Mycolicibacterium smegmatis MSMEG_1813 (Propionyl-CoA carboxylase beta chain)

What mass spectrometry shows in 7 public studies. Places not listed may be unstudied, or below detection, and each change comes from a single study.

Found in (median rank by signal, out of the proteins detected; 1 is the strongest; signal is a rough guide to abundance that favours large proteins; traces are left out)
cultured cells — no. 130 of 3100 (6 studies, 35 to 690)

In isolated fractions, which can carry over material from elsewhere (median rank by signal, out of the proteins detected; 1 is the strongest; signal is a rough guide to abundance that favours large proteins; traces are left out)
cultured cells, soluble fraction — no. 27 of 1600 (1 study)
cultured cells, ribosomes — no. 89 of 3100 (1 study)